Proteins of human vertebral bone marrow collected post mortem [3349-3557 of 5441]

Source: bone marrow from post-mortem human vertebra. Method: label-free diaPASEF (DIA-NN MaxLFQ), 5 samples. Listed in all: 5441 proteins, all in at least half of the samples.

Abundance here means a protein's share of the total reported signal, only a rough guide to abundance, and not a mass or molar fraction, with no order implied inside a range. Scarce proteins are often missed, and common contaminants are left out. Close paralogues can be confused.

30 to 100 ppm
ACBD6 [Q9BR61]; ACOT13 [Q9NPJ3]; ACTL6A [O96019]; ADARB1 [P78563]; AGFG2 [O95081]; ALDH1L1 [O75891]; ALMS1 [Q8TCU4]; ANK2 [Q01484]; ANO6 [Q4KMQ2]; AP1G2 [O75843]; APOH [P02749]; APPL1 [Q9UKG1]; APPL2 [Q8NEU8]; ARFGEF2 [Q9Y6D5]; ARHGAP27 [Q6ZUM4]; ARL3 [P36405]; ARMT1 [Q9H993]; ATG5 [Q9H1Y0]; ATM [Q13315]; AUH [Q13825]; BLM [P54132]; BORCS7 [Q96B45]; CA4 [P22748]; CANT1 [Q8WVQ1]; CAPRIN1 [Q14444]; CARD19 [Q96LW7]; CARD6 [Q9BX69]; CARD8 [Q9Y2G2].
CARS2 [Q9HA77]; CASP2 [P42575]; CASP7 [P55210]; CAVIN3 [Q969G5]; CBX3 [Q13185]; CC2D1A [Q6P1N0]; CCDC15 [Q0P6D6]; CCDC47 [Q96A33]; CCDC77 [Q9BR77]; CD84 [Q9UIB8]; CD9 [P21926]; CDC42BPB [Q9Y5S2]; CEBPE [Q15744]; CENPC [Q03188]; CEP97 [Q8IW35]; CERS2 [Q96G23]; CHAMP1 [Q96JM3]; CIRBP [Q14011]; CNOT10 [Q9H9A5]; CNOT9 [Q92600]; COL5A1 [P20908]; COPG2 [Q9UBF2]; CPPED1 [Q9BRF8]; CPQ [Q9Y646]; CPSF7 [Q8N684]; CRTAP [O75718]; CRYBG1 [Q9Y4K1]; CSNK2A2 [P19784].
CSTF3 [Q12996]; CUL4B [Q13620]; CYBC1 [Q9BQA9]; DAP3 [P51398]; DBI [P07108]; DERL1 [Q9BUN8]; DGKA [P23743]; DHRS13 [Q6UX07]; DHRS7B [Q6IAN0]; DIP2B [Q9P265]; DMAP1 [Q9NPF5]; DNAJC5 [Q9H3Z4]; DPP4 [P27487]; ELMO2 [Q96JJ3]; EPPK1/PLEC [P58107]; ERG [P11308]; FAM118B [Q9BPY3]; FAM50A [Q14320]; FAM98A [Q8NCA5]; FBLN1 [P23142]; FUCA2 [Q9BTY2]; GABARAPL2 [P60520]; GALNT2 [Q10471]; GALT [P07902]; GCC1 [Q96CN9]; GHITM [Q9H3K2]; GLOD4 [Q9HC38]; GLYR1 [Q49A26].
GNB1 [P62873]; GNG12 [Q9UBI6]; GOLGA4 [Q13439]; GOLPH3 [Q9H4A6]; GSTM3 [P21266]; HABP2 [Q14520]; HDAC4 [P56524]; HDGF [P51858]; HDHD2 [Q9H0R4]; HEATR1 [Q9H583]; HLA-DOA [P06340]; HMOX2 [P30519]; HSD17B8 [Q92506]; HSPA4 [P34932]; ICAM3 [P32942]; ITGA6 [P23229]; KAT5 [Q92993]; KAT8 [Q9H7Z6]; KEAP1 [Q14145]; KLHL40 [Q2TBA0]; KPNA6 [O60684]; LAMB2 [P55268]; LCP2 [Q13094]; LGALSL [Q3ZCW2]; LRRC41 [Q15345]; LSG1 [Q9H089]; LYRM4 [Q9HD34]; MAP2K7 [O14733].
MAP4K1 [Q92918]; MARK2 [Q7KZI7]; MEPCE [Q7L2J0]; MGST3 [O14880]; MKRN1 [Q9UHC7]; MPV17 [P39210]; MRI1 [Q9BV20]; MRPL28 [Q13084]; MRPS35 [P82673]; MRPS9 [P82933]; MSR1 [P21757]; MTMR3 [Q13615]; MYDGF [Q969H8]; MYL6B [P14649]; MYO9A [B2RTY4]; MYOM2 [P54296]; NACA [E9PAV3]; NAPG [Q99747]; NCBP3 [Q53F19]; NDUFS7 [O75251]; NEDD4 [P46934]; NFYC [Q13952]; NIPSNAP1 [Q9BPW8]; NR2C2AP [Q86WQ0]; NRF1 [Q16656]; NUDT16L1 [Q9BRJ7]; NUDT3 [O95989]; NUDT5 [Q9UKK9].
ODF2 [Q5BJF6]; ODR4 [Q5SWX8]; PACSIN2 [Q9UNF0]; PCOLCE [Q15113]; PDK1 [Q15118]; PDSS2 [Q86YH6]; PDZD8 [Q8NEN9]; PI4K2A [Q9BTU6]; PIK3C2A [O00443]; PNKP [Q96T60]; POGLUT1 [Q8NBL1]; POLE2 [P56282]; POLR1B [Q9H9Y6]; POLR1D [P0DPB6]; PPP2R1B [P30154]; PRPSAP1 [Q14558]; PTGS1 [P23219]; QDPR [P09417]; RABGAP1 [Q9Y3P9]; RMDN1 [Q96DB5]; RMI2 [Q96E14]; RNF114 [Q9Y508]; ROGDI [Q9GZN7]; RPS6KB1 [P23443]; RTN1 [Q16799]; RTN4IP1 [Q8WWV3]; SAFB [Q15424]; SAMSN1 [Q9NSI8].
SERPINB8 [P50452]; SKP1 [P63208]; SLA [Q13239]; SLC25A13 [Q9UJS0]; SLC25A18/SLC25A22 [Q9H1K4]; SMARCB1 [Q12824]; SNAP29 [O95721]; SNRPF [P62306]; SNX32 [Q86XE0]; SOWAHD [A6NJG2]; SPARC [P09486]; SRP72 [O76094]; STAG1 [Q8WVM7]; STX6 [O43752]; STX8 [Q9UNK0]; SULT1A3/SULT1A4 [P0DMM9]; TAP1 [Q03518]; TBC1D10A [Q9BXI6]; TFG [Q92734]; TK2 [O00142]; TMCC2 [O75069]; TMEM214 [Q6NUQ4]; TMOD3 [Q9NYL9]; TNPO1 [Q92973]; TNS3 [Q68CZ2]; TOR3A [Q9H497]; TRAPPC10 [P48553]; TRAPPC11 [Q7Z392].
TRIM16 [O95361]; TRIP12 [Q14669]; TSG101 [Q99816]; TXN2 [Q99757]; UFSP2 [Q9NUQ7]; UPP1 [Q16831]; VPS51 [Q9UID3]; VPS53 [Q5VIR6]; VTI1B [Q9UEU0]; VWA8 [A3KMH1]; WDFY1 [Q8IWB7]; XPO5 [Q9HAV4]; XRCC1 [P18887].